Fitm2 Acyl-coenzyme A diphosphatase FITM2 in Mus musculus

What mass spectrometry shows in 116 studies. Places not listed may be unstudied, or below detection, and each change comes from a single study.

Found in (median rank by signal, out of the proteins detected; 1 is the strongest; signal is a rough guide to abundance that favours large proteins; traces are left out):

gonadal adipose tissue | #750 of 6400 (1 study)
adipose tissue | #920 of 6500 (1 study)
visceral adipose tissue | #1100 of 8700 (1 study)
gonadal white adipocytes | #1200 of 7600 (1 study)
skeletal muscle fibers | #580 of 1200 (2 studies, 340 to 820)
triceps brachii muscle | #780 of 2000 (1 study)
subcutaneous white adipose tissue | #1400 of 6100 (3 studies, 960 to 1800)
subcutaneous adipose tissue | #1400 of 6200 (2 studies, 940 to 1900)
brown adipose tissue | #1300 of 4600 (7 studies, 1000 to 2300)
left ventricle | #1400 of 5100 (2 studies, 770 to 2000)
skeletal muscle | #1200 of 3500 (8 studies, middle half 1000 to 1600)
tibialis anterior muscle | #1200 of 2800 (1 study)
gastrocnemius muscle | #1400 of 3400 (5 studies, 620 to 1600)
soleus muscle | #1800 of 4900 (4 studies, 980 to 2100)
right ventricle | #1800 of 4900 (1 study)
epididymal white adipose tissue | #2000 of 5500 (4 studies, 1200 to 3000)
heart | #2000 of 4700 (14 studies, middle half 1300 to 2400)
C2C12 myotubes | #2300 of 5400 (2 studies)
liver | #2400 of 5800 (32 studies, middle half 2100 to 2900)
cardiomyocytes | #2100 of 3900 (2 studies, 740 to 3500)
paw skin | #2800 of 6900 (2 studies, 2600 to 3000)
hepatocytes | #2200 of 4200 (2 studies, 1200 to 3300)
lung adenocarcinoma cells | #2600 of 5500 (1 study)
nucleus pulposus | #2400 of 4300 (1 study)
pancreatic islets | #3500 of 8400 (3 studies, 1800 to 3800)
heart left ventricle | #2300 of 3700 (2 studies, 1300 to 3300)
pancreas | #3400 of 7400 (2 studies, 2400 to 4300)
gastric epithelial cells | #2700 of 4400 (1 study)
cardiac outflow tract | #3300 of 6200 (1 study)
stomach | #3600 of 7100 (1 study)
diaphragm | #3300 of 6100 (1 study)
muscle stem cells | #3600 of 6900 (1 study)
lung | #3900 of 8000 (2 studies, 3500 to 4300)
thoracic aorta | #3900 of 7900 (1 study)
MIN6 cells | #4100 of 8300 (1 study)
dorsal root ganglion | #4300 of 8800 (2 studies, 3800 to 4800)
embryonic fibroblasts | #4100 of 8200 (5 studies, 3200 to 5100)
sciatic nerve | #3900 of 7100 (2 studies, 3300 to 4600)
tenocytes | #3700 of 6200 (1 study)
kidney | #4000 of 7400 (5 studies, 4000 to 5900)
BV-2 cells | #4000 of 7100 (2 studies, 3500 to 4600)
small intestine | #3500 of 5200 (1 study)
mammary xenograft tumor (Homo sapiens with Mus musculus) | #4500 of 8300 (1 study)
brain endothelial cells | #4300 of 7200 (1 study)
colon | #5100 of 9400 (2 studies, 4500 to 5600)
large intestine | #4500 of 7300 (1 study)
glomeruli | #5400 of 9700 (1 study)
IMG microglial cells | #5100 of 8300 (1 study)
cerebral cortex | #5300 of 8600 (1 study)
testis | #5500 of 8400 (1 study)
brain | #7400 of 11000 (1 study)

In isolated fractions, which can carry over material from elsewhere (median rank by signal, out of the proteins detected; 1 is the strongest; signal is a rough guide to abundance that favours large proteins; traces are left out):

gonadal white adipocytes, culture medium | #710 of 6900 (1 study)

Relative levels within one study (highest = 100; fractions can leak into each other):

liver 100, kidney 69, brain 37
gonadal adipose tissue 100, subcutaneous white adipose tissue 70, skeletal muscle 22, heart 19, down to brain 6
paw skin 100, dorsal root ganglion 79, dorsal spinal cord 58, sciatic nerve 37
fractions of 4T1 cells: blebbisomes 100, motile vesicles 59, 2800 g pellet 37, large extracellular vesicles 25, down to small extracellular vesicles 11

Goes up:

Compound 27 Elovl1 inhibitor (7 days) vs vehicle — membrane fraction of bone marrow cells from INR leukemic mice co-cultured with bone marrow endothelial cells — 1.7x (n=3)
CD3/CD28 activation for 24 h vs non-stimulated, empty vector — primary CD4+ T cells from mice transduced with an empty vector — 1.8x (n=4)
CD3/CD28 activation for 48 h vs non-stimulated, empty vector — primary CD4+ T cells from mice transduced with an empty vector — 2.1x (n=4)
CYLD-deficient vs wild-type, day 3 of reprogramming — mouse embryonic fibroblasts and early iPSC colonies during reprogramming with Yamanaka factors — 1.7x (n=3)
CYLD-deficient vs wild-type, day 4 of reprogramming — mouse embryonic fibroblasts and early iPSC colonies during reprogramming with Yamanaka factors — 2x (n=3)
Elp3 knockout vs control, both with 50 nM rapamycin — mouse EPP2 pancreatic cancer cells with doxycycline-induced Cas9 — 1.6x (n=5)
lanifibranor (30 mg/kg, 21 days) vs vehicle — liver of female Lal-/- (lysosomal acid lipase-deficient) mice — 3x (n=4)
hepatocyte-specific Atg7 knockout vs control — cytoplasmic fraction of livers from 3-month-old C57BL/6 mice — 2.5x
hepatocyte Atg7 knockout with p62 S351A vs control — cytoplasmic fraction of livers from 3-month-old C57BL/6 mice — 3.5x
high-fat diet vs control diet — subcutaneous white adipose tissue of adult male C57BL/6 mice — 1.8x (n=6)
cold (5 °C) vs thermoneutral (30 °C), 3 weeks — subcutaneous white adipose tissue of male C57BL/6J mice — 1.6x (n=5)

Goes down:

Emc3 knockout vs floxed control — brown adipose tissue of mice — 18x (n=3)
medium from Atg7 knockout adipocytes vs medium from wild type adipocytes, both on high-fat diet — medium conditioned for 24 h by gonadal white adipose tissue adipocytes from high-fat-diet-fed mice — 2.6x (n=4)
polypharmacy vs control, old males — left ventricle of old male C57BL/6JArc mice — 1.5x (n=7)
hepatocyte Tsc1 knockout with RagA GTP vs wild type — livers of adult female mice after 24 h fasting — 1.7x (n=4)
arachidonic acid-rich ARASCO oil diet vs standard HFFC diet, in Faah S268D knock-in mice — liver of adult mice fed a high-fat, high-fructose, high-cholesterol (HFFC) diet — 1.5x (n=7)
C26 tumour-bearing cachexia vs PBS control, both vehicle-treated — liver of adult male CD2F1 mice — 1.7x (n=4)
exercise training vs sedentary — triceps muscle of mice — 4x (n=5)

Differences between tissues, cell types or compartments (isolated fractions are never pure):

MoVes vs small EVs — extracellular vesicles from mouse 4T1 breast cancer cells — 5.7x higher (n=3)
MoVes vs large EVs — extracellular vesicles from mouse 4T1 breast cancer cells — 1.9x higher (n=3)
liver vs brain — Mus musculus — 2.7x higher (n=2)
type IIb vs type I fibers — myosin-heavy-chain-immunolabeled, laser-microdissected skeletal muscle fibers from soleus and tibialis anterior of wild-type mice — 1.6x higher (n=15)